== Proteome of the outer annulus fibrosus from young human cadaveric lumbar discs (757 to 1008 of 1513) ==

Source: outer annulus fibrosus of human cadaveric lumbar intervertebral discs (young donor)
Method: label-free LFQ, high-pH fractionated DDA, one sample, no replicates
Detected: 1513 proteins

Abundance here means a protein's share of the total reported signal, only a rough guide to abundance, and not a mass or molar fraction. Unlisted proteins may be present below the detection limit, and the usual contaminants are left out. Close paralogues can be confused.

Rank	Gene	Protein name	Share (ppm)
757	PSMA1	Proteasome subunit alpha type-1	11
758	RPS3A	Small ribosomal subunit protein eS1	11
759	SEMA3E	Semaphorin-3E	11
760	LUC7L2	Putative RNA-binding protein Luc7-like 2	11
761	F2	Prothrombin	11
762	ARHGDIB	Rho GDP-dissociation inhibitor 2	11
763	RPL3	Large ribosomal subunit protein uL3	11
764	SUB1	Activated RNA polymerase II transcriptional coactivator p15	11
765	CFHR1	Complement factor H-related protein 1	11
766	C1RL	Complement C1r subcomponent-like protein	11
767	CRYZ	Quinone oxidoreductase	11
768	AOC3	Amine oxidase [copper-containing] 3	11
769	AIFM1	Apoptosis-inducing factor 1, mitochondrial	11
770	SRSF1	Serine/arginine-rich splicing factor 1	11
771	VWF	von Willebrand factor	11
772	ITIH3	Inter-alpha-trypsin inhibitor heavy chain H3	11
773	RAP1B/RAP1BL	Ras-related protein Rap-1b	11
774	IDH1	Isocitrate dehydrogenase [NADP] cytoplasmic	11
775	DYNC2H1	Cytoplasmic dynein 2 heavy chain 1	11
776	RPL26/RPL26L1	Large ribosomal subunit protein uL24	11
777	DDOST	Dolichyl-diphosphooligosaccharide--protein glycosyltransferase 48 kDa subunit	11
778	LRG1	Leucine-rich alpha-2-glycoprotein	11
779	NDUFAF4	NADH dehydrogenase [ubiquinone] 1 alpha subcomplex assembly factor 4	10
780	SRSF7	Serine/arginine-rich splicing factor 7	10
781	IGLV1-47	Immunoglobulin lambda variable 1-47	10
782	P3H1	Prolyl 3-hydroxylase 1	10
783	RPL9	Large ribosomal subunit protein uL6	10
784	CD34	Hematopoietic progenitor cell antigen CD34	10
785	TWF2	Twinfilin-2	10
786	TPD52L2	Tumor protein D54	10
787	CPA3	Mast cell carboxypeptidase A	10
788	LTBP3	Latent-transforming growth factor beta-binding protein 3	10
789	UBE2L3/UBE2L5	Ubiquitin-conjugating enzyme E2 L3	10
790	PGM5	Phosphoglucomutase-like protein 5	10
791	CTHRC1	Collagen triple helix repeat-containing protein 1	10
792	SAA4	Serum amyloid A-4 protein	10
793	RAB5C	Ras-related protein Rab-5C	10
794	ATP2A1	Sarcoplasmic/endoplasmic reticulum calcium ATPase 1	10
795	AFM	Afamin	10
796	CDC42	Cell division control protein 42 homolog	10
797	PTBP1	Polypyrimidine tract-binding protein 1	10
798	F5	Coagulation factor V	10
799	DAG1	Dystroglycan 1	9.9
800	RPL6	Large ribosomal subunit protein eL6	9.9
801	GPLD1	Phosphatidylinositol-glycan-specific phospholipase D	9.9
802	SLC4A1	Band 3 anion transport protein	9.9
803	MMP14	Matrix metalloproteinase-14	9.9
804	COX5B	Cytochrome c oxidase subunit 5B, mitochondrial	9.9
805	RPL31	Large ribosomal subunit protein eL31	9.9
806	EIF5A/EIF5AL1	Eukaryotic translation initiation factor 5A-1	9.9
807	ACLY	ATP-citrate synthase	9.9
808	PSMA7	Proteasome subunit alpha type-7	9.8
809	NUCB2	Nucleobindin-2	9.8
810	RPS24	Small ribosomal subunit protein eS24	9.8
811	PLTP	Phospholipid transfer protein	9.8
812	RPL30	Large ribosomal subunit protein eL30	9.8
813	ESYT1	Extended synaptotagmin-1	9.7
814	FSTL1	Follistatin-related protein 1	9.7
815	RCN2	Reticulocalbin-2	9.7
816	TINAGL1	Tubulointerstitial nephritis antigen-like	9.6
817	HEXB	Beta-hexosaminidase subunit beta	9.6
818	CTTN	Src substrate cortactin	9.5
819	PRSS23	Serine protease 23	9.5
820	EPX	Eosinophil peroxidase	9.5
821	MGAT1	Alpha-1,3-mannosyl-glycoprotein 2-beta-N-acetylglucosaminyltransferase	9.5
822	BDH2	Dehydrogenase/reductase SDR family member 6	9.5
823	GREM1	Gremlin-1	9.5
824	SBDS	Ribosome maturation protein SBDS	9.5
825	CAPZB	F-actin-capping protein subunit beta	9.5
826	MDK	Midkine	9.5
827	CPQ	Carboxypeptidase Q	9.4
828	FKBP5	Peptidyl-prolyl cis-trans isomerase FKBP5	9.4
829	LGALS3BP	Galectin-3-binding protein	9.4
830	PAFAH1B1	Platelet-activating factor acetylhydrolase IB subunit beta	9.4
831	C4BPA	C4b-binding protein alpha chain	9.4
832	CSTB	Cystatin-B	9.3
833	IL1RAP	Interleukin-1 receptor accessory protein	9.3
834	APOBEC2	C->U-editing enzyme APOBEC-2	9.3
835	NME2/NME2P1	Nucleoside diphosphate kinase B	9.3
836	ACTR1A	Alpha-centractin	9.3
837	MAN1A1	Mannosyl-oligosaccharide 1,2-alpha-mannosidase IA	9.3
838	BTD	Biotinidase	9.3
839	RTCB	RNA-splicing ligase RtcB homolog	9.2
840	ANK1	Ankyrin-1	9.2
841	QDPR	Dihydropteridine reductase	9.2
842	FKBP1A	Peptidyl-prolyl cis-trans isomerase FKBP1A	9.2
843	HSPD1	60 kDa heat shock protein, mitochondrial	9.2
844	SEPTIN11	Septin-11	9.2
845	RBMX/RBMXL1/RBMXL2	RNA-binding motif protein, X chromosome	9.1
846	C1QTNF1	Complement C1q tumor necrosis factor-related protein 1	9.1
847	C4BPB	C4b-binding protein beta chain	9.1
848	GLUD1/GLUD2	Glutamate dehydrogenase 1, mitochondrial	9.1
849	ANP32A	Acidic leucine-rich nuclear phosphoprotein 32 family member A	9.1
850	MYH2	Myosin-2	9.1
851	USP5	Ubiquitin carboxyl-terminal hydrolase 5	9
852	RPL35	Large ribosomal subunit protein uL29	9
853	YWHAH	14-3-3 protein eta	9
854	TXNDC5	Thioredoxin domain-containing protein 5	9
855	LBP	Lipopolysaccharide-binding protein	8.9
856	HEBP2	Heme-binding protein 2	8.9
857	PABPC1/PABPC3	Polyadenylate-binding protein 1	8.9
858	ASGR2	Asialoglycoprotein receptor 2	8.9
859	PGLYRP2	N-acetylmuramoyl-L-alanine amidase	8.8
860	ACO1	Cytoplasmic aconitate hydratase	8.8
861	CFI	Complement factor I	8.8
862	ETFA	Electron transfer flavoprotein subunit alpha, mitochondrial	8.8
863	ALDH2	Aldehyde dehydrogenase, mitochondrial	8.8
864	CHID1	Chitinase domain-containing protein 1	8.8
865	EEF1A2	Elongation factor 1-alpha 2	8.8
866	GGT2P/GGT1/GGT3P	Inactive glutathione hydrolase 2	8.8
867	GBE1	1,4-alpha-glucan-branching enzyme	8.8
868	ATP6V1E1	V-type proton ATPase subunit E 1	8.8
869	COLGALT1	Procollagen galactosyltransferase 1	8.7
870	PCSK9	Proprotein convertase subtilisin/kexin type 9	8.7
871	ASS1	Argininosuccinate synthase	8.7
872	AKR1B1	Aldo-keto reductase family 1 member B1	8.7
873	INHBA	Inhibin beta A chain	8.7
874	SDF4	45 kDa calcium-binding protein	8.7
875	SSR4	Translocon-associated protein subunit delta	8.7
876	BMP3	Bone morphogenetic protein 3	8.7
877	BASP1	Brain acid soluble protein 1	8.6
878	YBX3	Y-box-binding protein 3	8.6
879	CYB5A	Cytochrome b5	8.6
880	LTF	Lactotransferrin	8.6
881	DNAJB1	DnaJ homolog subfamily B member 1	8.5
882	HSPA9	Stress-70 protein, mitochondrial	8.5
883	PLIN1	Perilipin-1	8.5
884	AGO3/AGO1	Protein argonaute-3	8.5
885	CMBL	Carboxymethylenebutenolidase homolog	8.5
886	CAV2	Caveolin-2	8.5
887	DLD	Dihydrolipoyl dehydrogenase, mitochondrial	8.4
888	DYNC1H1	Cytoplasmic dynein 1 heavy chain 1	8.4
889	DCTN2	Dynactin subunit 2	8.4
890	TFG	Protein TFG	8.4
891	RPL27	Large ribosomal subunit protein eL27	8.4
892	MSMP	Prostate-associated microseminoprotein	8.4
893	RPL11	Large ribosomal subunit protein uL5	8.4
894	ATP5F1D	ATP synthase F(1) complex subunit delta, mitochondrial	8.4
895	RPN2	Dolichyl-diphosphooligosaccharide--protein glycosyltransferase subunit 2	8.4
896	PLCD1	1-phosphatidylinositol 4,5-bisphosphate phosphodiesterase delta-1	8.4
897	NUTF2	Nuclear transport factor 2	8.3
898	PRKAR1A	cAMP-dependent protein kinase type I-alpha regulatory subunit	8.3
899	LTA4H	Leukotriene A-4 hydrolase	8.3
900	LOXL4	Lysyl oxidase homolog 4	8.3
901	MCAM	Cell surface glycoprotein MUC18	8.2
902	ATP5F1C	ATP synthase F(1) complex subunit gamma, mitochondrial	8.2
903	RPS5	Small ribosomal subunit protein uS7	8.2
904	SCRN1	Secernin-1	8.2
905	F13B	Coagulation factor XIII B chain	8.2
906	FCN3	Ficolin-3	8.2
907	OBSCN	Obscurin	8.2
908	MVP	Major vault protein	8.1
909	ZG16	Zymogen granule membrane protein 16	8.1
910	ARPC1B	Actin-related protein 2/3 complex subunit 1B	8.1
911	PSME1	Proteasome activator complex subunit 1	8.1
912	HNRNPUL2	Heterogeneous nuclear ribonucleoprotein U-like protein 2	8.1
913	MACROH2A1	Core histone macro-H2A.1	8
914	SHMT2	Serine hydroxymethyltransferase, mitochondrial	8
915	CORO1A	Coronin-1A	7.9
916	COTL1	Coactosin-like protein	7.9
917	ALDH1A1	Aldehyde dehydrogenase 1A1	7.9
918	CFL2	Cofilin-2	7.9
919	S100B	Protein S100-B	7.9
920	CLSTN2	Calsyntenin-2	7.9
921	TGFB1	Transforming growth factor beta-1 proprotein	7.9
922	RPLP1	Large ribosomal subunit protein P1	7.9
923	EIF4A2	Eukaryotic initiation factor 4A-II	7.9
924	HNRNPH3	Heterogeneous nuclear ribonucleoprotein H3	7.9
925	CD14	Monocyte differentiation antigen CD14	7.8
926	ITM2B	Integral membrane protein 2B	7.8
927	CD44	CD44 antigen	7.8
928	GAA	Lysosomal alpha-glucosidase	7.8
929	SEMA3D	Semaphorin-3D	7.8
930	RPL10A	Large ribosomal subunit protein uL1	7.8
931	PFDN4	Prefoldin subunit 4	7.7
932	CPAMD8	C3 and PZP-like alpha-2-macroglobulin domain-containing protein 8	7.7
933	CCL14	C-C motif chemokine 14	7.7
934	NPTN	Neuroplastin	7.7
935	TBCB	Tubulin-folding cofactor B	7.7
936	CCT7	T-complex protein 1 subunit eta	7.7
937	EIF4A1	Eukaryotic initiation factor 4A-I	7.6
938	MECP2	Methyl-CpG-binding protein 2	7.6
939	LCN2	Neutrophil gelatinase-associated lipocalin	7.6
940	NACA	Nascent polypeptide-associated complex subunit alpha	7.6
941	MST1/MST1L	Hepatocyte growth factor-like protein	7.6
942	SYNCRIP	Heterogeneous nuclear ribonucleoprotein Q	7.6
943	TXNL1	Thioredoxin-like protein 1	7.6
944	GALK1	Galactokinase	7.6
945	PRKAR2A	cAMP-dependent protein kinase type II-alpha regulatory subunit	7.6
946	CGREF1	Cell growth regulator with EF hand domain protein 1	7.6
947	SNRPD2	Small nuclear ribonucleoprotein Sm D2	7.5
948	FAM180A	Protein FAM180A	7.5
949	NANS	N-acetylneuraminate-9-phosphate synthase	7.5
950	RPL13A/RPL13AP3	Large ribosomal subunit protein uL13	7.5
951	RAB14	Ras-related protein Rab-14	7.5
952	MINPP1	Multiple inositol polyphosphate phosphatase 1	7.4
953	USO1	General vesicular transport factor p115	7.4
954	RUVBL1	RuvB-like 1	7.4
955	PRDX3	Thioredoxin-dependent peroxide reductase, mitochondrial	7.4
956	RANBP1	Ran-specific GTPase-activating protein	7.4
957	RRAS	Ras-related protein R-Ras	7.3
958	SH3BGRL	Adapter SH3BGRL	7.3
959	TUFM	Elongation factor Tu, mitochondrial	7.3
960	XRCC5	X-ray repair cross-complementing protein 5	7.3
961	FERMT2	Fermitin family homolog 2	7.3
962	RAD23B	UV excision repair protein RAD23 homolog B	7.2
963	GAS1	Growth arrest-specific protein 1	7.2
964	NIBAN2	Protein Niban 2	7.2
965	PSMA5	Proteasome subunit alpha type-5	7.2
966	SERPINA4	Kallistatin	7.2
967	RPL12	Large ribosomal subunit protein uL11	7.2
968	MYOZ1	Myozenin-1	7.2
969	HSPB6	Heat shock protein beta-6	7.2
970	IGKV2-24	Immunoglobulin kappa variable 2-24	7.2
971	RPS10	Small ribosomal subunit protein eS10	7.1
972	RPL14	Large ribosomal subunit protein eL14	7.1
973	PRNP	Major prion protein	7
974	SFRP1	Secreted frizzled-related protein 1	7
975	IGKV1-33/IGKV1D-33	Immunoglobulin kappa variable 1-33	7
976	GALNT1	Polypeptide N-acetylgalactosaminyltransferase 1	7
977	PAMR1	Inactive serine protease PAMR1	6.9
978	HNRNPF	Heterogeneous nuclear ribonucleoprotein F	6.9
979	USP14	Ubiquitin carboxyl-terminal hydrolase 14	6.9
980	RPS13	Small ribosomal subunit protein uS15	6.9
981	RPS27L	Ribosomal protein eS27-like	6.9
982	CCT8	T-complex protein 1 subunit theta	6.9
983	GPD1	Glycerol-3-phosphate dehydrogenase [NAD(+)], cytoplasmic	6.8
984	CORO1C	Coronin-1C	6.8
985	UQCRC2	Cytochrome b-c1 complex subunit 2, mitochondrial	6.8
986	BANF1	Barrier-to-autointegration factor	6.8
987	UQCRB	Cytochrome b-c1 complex subunit 7	6.8
988	RPL13	Large ribosomal subunit protein eL13	6.7
989	LMCD1	LIM and cysteine-rich domains protein 1	6.7
990	PROS1	Vitamin K-dependent protein S	6.7
991	DENR	Density-regulated protein	6.7
992	CAPN2	Calpain-2 catalytic subunit	6.7
993	SRP14	Signal recognition particle 14 kDa protein	6.7
994	CASQ1	Calsequestrin-1	6.7
995	C6	Complement component C6	6.6
996	APRT	Adenine phosphoribosyltransferase	6.6
997	ZNF282/ZNF398	Zinc finger protein 282	6.6
998	MTHFD1	C-1-tetrahydrofolate synthase, cytoplasmic	6.6
999	PARVA	Alpha-parvin	6.6
1000	TCP1	T-complex protein 1 subunit alpha	6.6
1001	MANBA	Beta-mannosidase	6.6
1002	CHCHD3	MICOS complex subunit MIC19	6.6
1003	P4HA2	Prolyl 4-hydroxylase subunit alpha-2	6.6
1004	TMOD3	Tropomodulin-3	6.5
1005	IAH1	Isoamyl acetate-hydrolyzing esterase 1 homolog	6.5
1006	LTBP1	Latent-transforming growth factor beta-binding protein 1	6.5
1007	ITGA7	Integrin alpha-7	6.5
1008	TUBA4A	Tubulin alpha-4A chain	6.5